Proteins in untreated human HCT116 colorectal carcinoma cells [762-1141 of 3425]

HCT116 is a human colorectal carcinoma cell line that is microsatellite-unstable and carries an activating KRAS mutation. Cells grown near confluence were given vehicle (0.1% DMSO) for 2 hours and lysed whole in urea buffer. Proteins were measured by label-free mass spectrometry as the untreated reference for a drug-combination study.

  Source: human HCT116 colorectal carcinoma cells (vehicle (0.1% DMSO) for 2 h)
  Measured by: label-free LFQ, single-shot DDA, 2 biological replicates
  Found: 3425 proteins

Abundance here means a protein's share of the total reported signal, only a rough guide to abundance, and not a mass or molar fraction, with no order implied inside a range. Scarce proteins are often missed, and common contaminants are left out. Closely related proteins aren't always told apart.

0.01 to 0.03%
Gene name	Accession	Name
ABCF2	Q9UG63	ATP-binding cassette sub-family F member 2
ACADM	P11310	Medium-chain specific acyl-CoA dehydrogenase, mitochondrial
ACO1	P21399	Cytoplasmic aconitate hydratase
ACO2	Q99798	Aconitate hydratase, mitochondrial
ACP1	P24666	Low molecular weight phosphotyrosine protein phosphatase
ADI1	Q9BV57	Acireductone dioxygenase
ADK	P55263	Adenosine kinase
ADSS2	P30520	Adenylosuccinate synthetase isozyme 2
AFG3L2	Q9Y4W6	Mitochondrial inner membrane m-AAA protease component AFG3L2
AIMP2	Q13155	Aminoacyl tRNA synthase complex-interacting multifunctional protein 2
AKR1B1	P15121	Aldo-keto reductase family 1 member B1
ALDH1B1	P30837	Aldehyde dehydrogenase X, mitochondrial
ALDH2	P05091	Aldehyde dehydrogenase, mitochondrial
ANP32E	Q9BTT0	Acidic leucine-rich nuclear phosphoprotein 32 family member E
ANXA3	P12429	Annexin A3
ANXA4	P09525	Annexin A4
ANXA7	P20073	Annexin A7
AP1G1	O43747	AP-1 complex subunit gamma-1
AP2M1	Q96CW1	AP-2 complex subunit mu
API5	Q9BZZ5	Apoptosis inhibitor 5
ARPC3	O15145	Actin-related protein 2/3 complex subunit 3
ARPC5	O15511	Actin-related protein 2/3 complex subunit 5
ATP1B3	P54709	Sodium/potassium-transporting ATPase subunit beta-3
ATP5PF	P18859	ATP synthase peripheral stalk subunit F6, mitochondrial
BAG2	O95816	BAG family molecular chaperone regulator 2
BAG3	O95817	BAG family molecular chaperone regulator 3
BAG6	P46379	Large proline-rich protein BAG6
BBS9	Q3SYG4	Protein PTHB1
BCAP31	P51572	B-cell receptor-associated protein 31
BCCIP	Q9P287	BRCA2 and CDKN1A-interacting protein
BOP1	Q14137	Ribosome biogenesis protein BOP1
BPNT1	O95861	3'(2'),5'-bisphosphate nucleotidase 1
BYSL	Q13895	Bystin
BZW1	Q7L1Q6	eIF5-mimic protein 2
BZW2	Q9Y6E2	eIF5-mimic protein 1
CA2	P00918	Carbonic anhydrase 2
CAPZA2	P47755	F-actin-capping protein subunit alpha-2
CAST	P20810	Calpastatin
CAT	P04040	Catalase
CBX5	P45973	Chromobox protein homolog 5
CCDC124	Q96CT7	Coiled-coil domain-containing protein 124
CD44	P16070	CD44 antigen
CDC37	Q16543	Hsp90 co-chaperone Cdc37
CDC42	P60953	Cell division control protein 42 homolog
CDC5L	Q99459	Cell division cycle 5-like protein
CHCHD2/CHCHD2P9	Q9Y6H1	Coiled-coil-helix-coiled-coil-helix domain-containing protein 2
CHCHD3	Q9NX63	MICOS complex subunit MIC19
CHERP	Q8IWX8	Calcium homeostasis endoplasmic reticulum protein
CKAP4	Q07065	Cytoskeleton-associated protein 4
CLNS1A	P54105	Methylosome subunit pICln
CLTA	P09496	Clathrin light chain A
CNN2	Q99439	Calponin-2
CNPY2	Q9Y2B0	Protein canopy homolog 2
COMT	P21964	Catechol O-methyltransferase
COPE	O14579	Coatomer subunit epsilon
COPS2	P61201	COP9 signalosome complex subunit 2
COPS3	Q9UNS2	COP9 signalosome complex subunit 3
COPS4	Q9BT78	COP9 signalosome complex subunit 4
CORO1B	Q9BR76	Coronin-1B
CORO1C	Q9ULV4	Coronin-1C
COTL1	Q14019	Coactosin-like protein
COX5B	P10606	Cytochrome c oxidase subunit 5B, mitochondrial
COX6B1	P14854	Cytochrome c oxidase subunit 6B1
COX6C	P09669	Cytochrome c oxidase subunit 6C
CPSF6	Q16630	Cleavage and polyadenylation specificity factor subunit 6
CRYZ	Q08257	Quinone oxidoreductase
CSNK2B	P67870	Casein kinase II subunit beta
CSRP1	P21291	Cysteine and glycine-rich protein 1
CSTF1	Q05048	Cleavage stimulation factor subunit 1
CSTF2	P33240	Cleavage stimulation factor subunit 2
CTSB	P07858	Cathepsin B
CTSC	P53634	Dipeptidyl peptidase 1
CTSD	P07339	Cathepsin D
CUL1	Q13616	Cullin-1
CYFIP1	Q7L576	Cytoplasmic FMR1-interacting protein 1
CYRIB	Q9NUQ9	CYFIP-related Rac1 interactor B
DCTN1	Q14203	Dynactin subunit 1
DCTN2	Q13561	Dynactin subunit 2
DCTPP1	Q9H773	dCTP pyrophosphatase 1
DDX47	Q9H0S4	Probable ATP-dependent RNA helicase DDX47
DDX54	Q8TDD1	ATP-dependent RNA helicase DDX54
DECR1	Q16698	2,4-dienoyl-CoA reductase [(3E)-enoyl-CoA-producing], mitochondrial
DEK	P35659	Protein DEK
DFFA	O00273	DNA fragmentation factor subunit alpha
DHX30	Q7L2E3	ATP-dependent RNA helicase DHX30
DIAPH1	O60610	Protein diaphanous homolog 1
DIS3	Q9Y2L1	Exosome complex exonuclease RRP44
DLST	P36957	Dihydrolipoyllysine-residue succinyltransferase component of 2-oxoglutarate dehydrogenase complex, mitochondrial
DNAJC7	Q99615	DnaJ homolog subfamily C member 7
DNAJC9	Q8WXX5	DnaJ homolog subfamily C member 9
DNM1L	O00429	Dynamin-1-like protein
DNM2	P50570	Dynamin-2
DNMT1	P26358	DNA (cytosine-5)-methyltransferase 1
DYNC1I2	Q13409	Cytoplasmic dynein 1 intermediate chain 2
DYNC1LI1	Q9Y6G9	Cytoplasmic dynein 1 light intermediate chain 1
EBNA1BP2	Q99848	Probable rRNA-processing protein EBP2
ECH1	Q13011	Delta(3,5)-Delta(2,4)-dienoyl-CoA isomerase, mitochondrial
ECHS1	P30084	Enoyl-CoA hydratase, mitochondrial
ECI1	P42126	Enoyl-CoA delta isomerase 1, mitochondrial
ECPAS	Q5VYK3	Proteasome adapter and scaffold protein ECM29
EDC4	Q6P2E9	Enhancer of mRNA-decapping protein 4
EEA1	Q15075	Early endosome antigen 1
EIF1AX	P47813	Eukaryotic translation initiation factor 1A, X-chromosomal
EIF2AK2	P19525	Interferon-induced, double-stranded RNA-activated protein kinase
EIF2B1	Q14232	Translation initiation factor eIF2B subunit alpha
EIF3G	O75821	Eukaryotic translation initiation factor 3 subunit G
EIF3J	O75822	Eukaryotic translation initiation factor 3 subunit J
EIF5	P55010	Eukaryotic translation initiation factor 5
ELAC2	Q9BQ52	Zinc phosphodiesterase ELAC protein 2
ELOB	Q15370	Elongin-B
EMG1	Q92979	Ribosomal RNA small subunit methyltransferase NEP1
EML4	Q9HC35	Echinoderm microtubule-associated protein-like 4
EPHA2	P29317	Ephrin type-A receptor 2
ERP29	P30040	Endoplasmic reticulum resident protein 29
ERP44	Q9BS26	Endoplasmic reticulum resident protein 44
FAM120A	Q9NZB2	Constitutive coactivator of PPAR-gamma-like protein 1
FARSA	Q9Y285	Phenylalanine--tRNA ligase alpha subunit
FDPS	P14324	Farnesyl pyrophosphate synthase
FKBP5	Q13451	Peptidyl-prolyl cis-trans isomerase FKBP5
FTSJ3	Q8IY81	pre-rRNA 2'-O-ribose RNA methyltransferase FTSJ3
GAA	P10253	Lysosomal alpha-glucosidase
GEMIN5	Q8TEQ6	Gem-associated protein 5
GGCT	O75223	Gamma-glutamylcyclotransferase
GLG1	Q92896	Golgi apparatus protein 1
GLOD4	Q9HC38	Glyoxalase domain-containing protein 4
GLRX3	O76003	Glutaredoxin-3
GNB2	P62879	Guanine nucleotide-binding protein G(I)/G(S)/G(T) subunit beta-2
GNL3	Q9BVP2	Guanine nucleotide-binding protein-like 3
GNPDA1	P46926	Glucosamine-6-phosphate deaminase 1
GPD2	P43304	Glycerol-3-phosphate dehydrogenase, mitochondrial
GRB2	P62993	Growth factor receptor-bound protein 2
GRHPR	Q9UBQ7	Glyoxylate reductase/hydroxypyruvate reductase
GRN	P28799	Progranulin
GRSF1	Q12849	G-rich sequence factor 1
GSN	P06396	Gelsolin
GTF2F2	P13984	General transcription factor IIF subunit 2
GTPBP4	Q9BZE4	GTP-binding protein 4
HAT1	O14929	Histone acetyltransferase type B catalytic subunit
HCFC1	P51610	Host cell factor 1
HDAC2	Q92769	Histone deacetylase 2
HEATR1	Q9H583	HEAT repeat-containing protein 1
HECTD1	Q9ULT8	E3 ubiquitin-protein ligase HECTD1
HMGB3	O15347	High mobility group protein B3
HNRNPH2	P55795	Heterogeneous nuclear ribonucleoprotein H2
HSPA4L	O95757	Heat shock 70 kDa protein 4L
HUWE1	Q7Z6Z7	E3 ubiquitin-protein ligase HUWE1
IDH3A	P50213	Isocitrate dehydrogenase [NAD] subunit alpha, mitochondrial
IMPA1	P29218	Inositol monophosphatase 1
IPO4	Q8TEX9	Importin-4
IPO7	O95373	Importin-7
ISYNA1	Q9NPH2	Inositol-3-phosphate synthase 1
ITPA	Q9BY32	Inosine triphosphate pyrophosphatase
ITPRID2	P28290	Protein ITPRID2
KLC1	Q07866	Kinesin light chain 1
LACTB2	Q53H82	Endoribonuclease LACTB2
LAD1	O00515	Ladinin-1
LASP1	Q14847	LIM and SH3 domain protein 1
LETM1	O95202	Mitochondrial proton/calcium exchanger protein
LGALS3BP	Q08380	Galectin-3-binding protein
LRBA	P50851	Lipopolysaccharide-responsive and beige-like anchor protein
LSM4	Q9Y4Z0	U6 snRNA-associated Sm-like protein LSm4
LYAR	Q9NX58	Cell growth-regulating nucleolar protein
MAGEA9	P43362	Melanoma-associated antigen 9
MAGOHB	Q96A72	Protein mago nashi homolog 2
MAP2K1	Q02750	Dual specificity mitogen-activated protein kinase kinase 1
MAPK1	P28482	Mitogen-activated protein kinase 1
MARCKSL1	P49006	MARCKS-related protein
MARS1	P56192	Methionine--tRNA ligase, cytoplasmic
MAT2B	Q9NZL9	Methionine adenosyltransferase 2 subunit beta
MCMBP	Q9BTE3	Mini-chromosome maintenance complex-binding protein
ME1	P48163	NADP-dependent malic enzyme
MRPL13	Q9BYD1	Large ribosomal subunit protein uL13m
MRPL15	Q9P015	Large ribosomal subunit protein uL15m
MT1E	P04732	Metallothionein-1E
MTA2	O94776	Metastasis-associated protein MTA2
MTCH2	Q9Y6C9	Mitochondrial carrier homolog 2
MTHFD2	P13995	Bifunctional methylenetetrahydrofolate dehydrogenase/cyclohydrolase, mitochondrial
MTREX	P42285	Exosome RNA helicase MTR4
MYDGF	Q969H8	Myeloid-derived growth factor
MYG1	Q9HB07	MYG1 exonuclease
MYH14	Q7Z406	Myosin-14
MYO1B	O43795	Unconventional myosin-Ib
NANS	Q9NR45	N-acetylneuraminate-9-phosphate synthase
NAP1L4	Q99733	Nucleosome assembly protein 1-like 4
NAXE	Q8NCW5	NAD(P)H-hydrate epimerase
NCBP1	Q09161	Nuclear cap-binding protein subunit 1
NDUFA8	P51970	NADH dehydrogenase [ubiquinone] 1 alpha subcomplex subunit 8
NDUFAB1	O14561	Acyl carrier protein, mitochondrial
NDUFS1	P28331	NADH-ubiquinone oxidoreductase 75 kDa subunit, mitochondrial
NMD3	Q96D46	60S ribosomal export protein NMD3
NOC2L	Q9Y3T9	Nucleolar complex protein 2 homolog
NOP16	Q9Y3C1	Nucleolar protein 16
NPLOC4	Q8TAT6	Nuclear protein localization protein 4 homolog
NRDC	O43847	Nardilysin
NUFIP2	Q7Z417	FMR1-interacting protein NUFIP2
NUP205	Q92621	Nuclear pore complex protein Nup205
NUP98	P52948	Nuclear pore complex protein Nup98-Nup96
NUTF2	P61970	Nuclear transport factor 2
OXCT1	P55809	Succinyl-CoA:3-ketoacid coenzyme A transferase 1, mitochondrial
PABPN1	Q86U42	Polyadenylate-binding protein 2
PAFAH1B2	P68402	Platelet-activating factor acetylhydrolase IB subunit alpha2
PAPSS1	O43252	Bifunctional 3'-phosphoadenosine 5'-phosphosulfate synthase 1
PBK	Q96KB5	Lymphokine-activated killer T-cell-originated protein kinase
PCMT1	P22061	Protein-L-isoaspartate(D-aspartate) O-methyltransferase
PDAP1	Q13442	28 kDa heat- and acid-stable phosphoprotein
PDCD11	Q14690	Protein RRP5 homolog
PDCD5	O14737	Programmed cell death protein 5
PDCD6	O75340	Programmed cell death protein 6
PDHA1	P08559	Pyruvate dehydrogenase E1 component subunit alpha, somatic form, mitochondrial
PDLIM1	O00151	PDZ and LIM domain protein 1
PDLIM7	Q9NR12	PDZ and LIM domain protein 7
PFDN2	Q9UHV9	Prefoldin subunit 2
PFDN5	Q99471	Prefoldin subunit 5
PFKL	P17858	ATP-dependent 6-phosphofructokinase, liver type
PFN2	P35080	Profilin-2
PGLS	O95336	6-phosphogluconolactonase
PHF5A	Q7RTV0	PHD finger-like domain-containing protein 5A
PITPNB	P48739	Phosphatidylinositol transfer protein beta isoform
PKP3	Q9Y446	Plakophilin-3
PMM2	O15305	Phosphomannomutase 2
PMPCB	O75439	Mitochondrial-processing peptidase subunit beta
PNN	Q9H307	Pinin
PNPT1	Q8TCS8	Polyribonucleotide nucleotidyltransferase 1, mitochondrial
POLR1C	O15160	DNA-directed RNA polymerases I and III subunit RPAC1
POLR2B	P30876	DNA-directed RNA polymerase II subunit RPB2
POLR2H	P52434	DNA-directed RNA polymerases I, II, and III subunit RPABC3
POP1	Q99575	Ribonucleases P/MRP protein subunit POP1
PPA2	Q9H2U2	Inorganic pyrophosphatase 2, mitochondrial
PPAT	Q06203	Amidophosphoribosyltransferase
PPID	Q08752	Peptidyl-prolyl cis-trans isomerase D
PPIL1	Q9Y3C6	Peptidyl-prolyl cis-trans isomerase-like 1
PPP1CB	P62140	Serine/threonine-protein phosphatase PP1-beta catalytic subunit
PPP2R2A	P63151	Serine/threonine-protein phosphatase 2A 55 kDa regulatory subunit B alpha isoform
PPP5C	P53041	Serine/threonine-protein phosphatase 5
PREP	P48147	Prolyl endopeptidase
PRKAR2A	P13861	cAMP-dependent protein kinase type II-alpha regulatory subunit
PRMT5	O14744	Protein arginine N-methyltransferase 5
PRPF4	O43172	U4/U6 small nuclear ribonucleoprotein Prp4
PRPF6	O94906	Pre-mRNA-processing factor 6
PSIP1	O75475	PC4 and SFRS1-interacting protein
PSMA2	P25787	Proteasome subunit alpha type-2
PSMB3	P49720	Proteasome subunit beta type-3
PSMB4	P28070	Proteasome subunit beta type-4
PSMB6	P28072	Proteasome subunit beta type-6
PSMD14	O00487	26S proteasome non-ATPase regulatory subunit 14
PSMD5	Q16401	26S proteasome non-ATPase regulatory subunit 5
RAB2A	P61019	Ras-related protein Rab-2A
RAB5C	P51148	Ras-related protein Rab-5C
RAB6A	P20340	Ras-related protein Rab-6A
RAE1	P78406	mRNA export factor RAE1
RALY	Q9UKM9	RNA-binding protein Raly
RAP1B/RAP1BL	P61224	Ras-related protein Rap-1b
RBM12	Q9NTZ6	RNA-binding protein 12
RBM39	Q14498	RNA-binding protein 39
RBM4	Q9BWF3	RNA-binding protein 4
RDX	P35241	Radixin
RFC2	P35250	Replication factor C subunit 2
RHOG	P84095	Rho-related GTP-binding protein RhoG
RNPEP	Q9H4A4	Aminopeptidase B
RNPS1	Q15287	RNA-binding protein with serine-rich domain 1
RPA2	P15927	Replication protein A 32 kDa subunit
RPL39P5/RPL39	Q59GN2	Putative ribosomal protein eL39-like 5
RPN2	P04844	Dolichyl-diphosphooligosaccharide--protein glycosyltransferase subunit 2
RRBP1	Q9P2E9	Ribosome-binding protein 1
RRP1B	Q14684	Ribosomal RNA processing protein 1 homolog B
RRP9	O43818	U3 small nucleolar RNA-interacting protein 2
RTN4	Q9NQC3	Reticulon-4
S100A13	Q99584	Protein S100-A13
S100A16	Q96FQ6	Protein S100-A16
S100A4	P26447	Protein S100-A4
SAFB2	Q14151	Scaffold attachment factor B2
SARS1	P49591	Serine--tRNA ligase, cytoplasmic
SART3	Q15020	Spliceosome associated factor 3, U4/U6 recycling protein
SCFD1	Q8WVM8	Sec1 family domain-containing protein 1
SCP2	P22307	Sterol carrier protein 2
SDF4	Q9BRK5	45 kDa calcium-binding protein
SDHB	P21912	Succinate dehydrogenase [ubiquinone] iron-sulfur subunit, mitochondrial
SEC13	P55735	Protein SEC13 homolog
SEC23B	Q15437	Protein transport protein Sec23B
SEC23IP	Q9Y6Y8	SEC23-interacting protein
SEC24C	P53992	Protein transport protein Sec24C
SERPINB1	P30740	Leukocyte elastase inhibitor
SERPINB5	P36952	Serpin B5
SERPINB6	P35237	Serpin B6
SFXN1	Q9H9B4	Sideroflexin-1
SGTA	O43765	Small glutamine-rich tetratricopeptide repeat-containing protein alpha
SHTN1	A0MZ66	Shootin-1
SLC16A1	P53985	Monocarboxylate transporter 1
SLC25A11	Q02978	Mitochondrial 2-oxoglutarate/malate carrier protein
SLC2A1	P11166	Solute carrier family 2, facilitated glucose transporter member 1
SMARCA5	O60264	SWI/SNF-related matrix-associated actin-dependent regulator of chromatin subfamily A member 5
SMARCC1	Q92922	SWI/SNF complex subunit SMARCC1
SMC2	O95347	Structural maintenance of chromosomes protein 2
SMS	P52788	Spermine synthase
SMU1	Q2TAY7	WD40 repeat-containing protein SMU1
SNRPA	P09012	U1 small nuclear ribonucleoprotein A
SNRPC	P09234	U1 small nuclear ribonucleoprotein C
SNX2	O60749	Sorting nexin-2
SNX3	O60493	Sorting nexin-3
SON	P18583	Protein SON
SPR	P35270	Sepiapterin reductase
SQSTM1	Q13501	Sequestosome-1
SRM	P19623	Spermidine synthase
SRP14	P37108	Signal recognition particle 14 kDa protein
SRP68	Q9UHB9	Signal recognition particle subunit SRP68
SRP72	O76094	Signal recognition particle subunit SRP72
SRSF11	Q05519	Serine/arginine-rich splicing factor 11
SRSF5	Q13243	Serine/arginine-rich splicing factor 5
SSBP1	Q04837	Single-stranded DNA-binding protein, mitochondrial
STAU1	O95793	Double-stranded RNA-binding protein Staufen homolog 1
SUCLG2	Q96I99	Succinate--CoA ligase [GDP-forming] subunit beta, mitochondrial
SUMO1/SUMO1P1	P63165	Small ubiquitin-related modifier 1
SUPT5H	O00267	Transcription elongation factor SPT5
SUPT6H	Q7KZ85	Transcription elongation factor SPT6
TAF15	Q92804	TATA-binding protein-associated factor 2N
TARDBP	Q13148	TAR DNA-binding protein 43
TBL1XR1	Q9BZK7	F-box-like/WD repeat-containing protein TBL1XR1
TBL3	Q12788	Transducin beta-like protein 3
TCEA1	P23193	Transcription elongation factor A protein 1
TCF25	Q9BQ70	Ribosome quality control complex subunit TCF25
TCOF1	Q13428	Treacle protein
TFG	Q92734	Protein TFG
THOP1	P52888	Thimet oligopeptidase
TIMM13	Q9Y5L4	Mitochondrial import inner membrane translocase subunit Tim13
TIMM44	O43615	Mitochondrial import inner membrane translocase subunit TIM44
TJP1	Q07157	Tight junction protein 1
TMED10	P49755	Transmembrane emp24 domain-containing protein 10
TMED9	Q9BVK6	Transmembrane emp24 domain-containing protein 9
TMOD3	Q9NYL9	Tropomodulin-3
TMX1	Q9H3N1	Thioredoxin-related transmembrane protein 1
TOMM22	Q9NS69	Mitochondrial import receptor subunit TOM22 homolog
TOMM34	Q15785	Mitochondrial import receptor subunit TOM34
TOMM40	O96008	Mitochondrial import receptor subunit TOM40 homolog
TOMM70	O94826	Mitochondrial import receptor subunit TOM70
TOP1	P11387	DNA topoisomerase 1
TPD52	P55327	Tumor protein D52
TPD52L2	O43399	Tumor protein D54
TPM2	P07951	Tropomyosin beta chain
TRIM72	Q6ZMU5	Tripartite motif-containing protein 72
TRMT112	Q9UI30	Multifunctional methyltransferase subunit TRM112-like protein
TSN	Q15631	Translin
TWF1	Q12792	Twinfilin-1
TWF2	Q6IBS0	Twinfilin-2
TXLNA	P40222	Alpha-taxilin
TXNDC12	O95881	Thioredoxin domain-containing protein 12
TXNRD1	Q16881	Thioredoxin reductase 1, cytoplasmic
TYMS	P04818	Thymidylate synthase
U2SURP	O15042	U2 snRNP-associated SURP motif-containing protein
UBA2	Q9UBT2	SUMO-activating enzyme subunit 2
UBA6	A0AVT1	Ubiquitin-like modifier-activating enzyme 6
UBE2D3/UBE2D2	P61077	Ubiquitin-conjugating enzyme E2 D3
UBE2K	P61086	Ubiquitin-conjugating enzyme E2 K
UBE2M	P61081	NEDD8-conjugating enzyme Ubc12
UBE2O	Q9C0C9	(E3-independent) E2 ubiquitin-conjugating enzyme
UBE2T	Q9NPD8	Ubiquitin-conjugating enzyme E2 T
UBQLN1	Q9UMX0	Ubiquilin-1
UBR4	Q5T4S7	E3 ubiquitin-protein ligase UBR4
UBTF	P17480	Nucleolar transcription factor 1
UCHL3	P15374	Ubiquitin carboxyl-terminal hydrolase isozyme L3
UFD1	Q92890	Ubiquitin recognition factor in ER-associated degradation protein 1
UHRF1	Q96T88	E3 ubiquitin-protein ligase UHRF1
UMPS	P11172	Uridine 5'-monophosphate synthase
UNC45A	Q9H3U1	Protein unc-45 homolog A
UQCRB	P14927	Cytochrome b-c1 complex subunit 7
UQCRH	P07919	Cytochrome b-c1 complex subunit 6, mitochondrial
USP10	Q14694	Ubiquitin carboxyl-terminal hydrolase 10
VAPA	Q9P0L0	Vesicle-associated membrane protein-associated protein A
VAT1	Q99536	Synaptic vesicle membrane protein VAT-1 homolog
VPS35	Q96QK1	Vacuolar protein sorting-associated protein 35
VRK1	Q99986	Serine/threonine-protein kinase VRK1
VTA1	Q9NP79	Vacuolar protein sorting-associated protein VTA1 homolog
WDR12	Q9GZL7	Ribosome biogenesis protein WDR12
WDR43	Q15061	WD repeat-containing protein 43
XPNPEP1	Q9NQW7	Xaa-Pro aminopeptidase 1
XPO5	Q9HAV4	Exportin-5
YTHDF2	Q9Y5A9	YTH domain-containing family protein 2
ZFR	Q96KR1	Zinc finger RNA-binding protein
ZNF207	O43670	BUB3-interacting and GLEBS motif-containing protein ZNF207
ZNF326	Q5BKZ1	DBIRD complex subunit ZNF326
ZYX	Q15942	Zyxin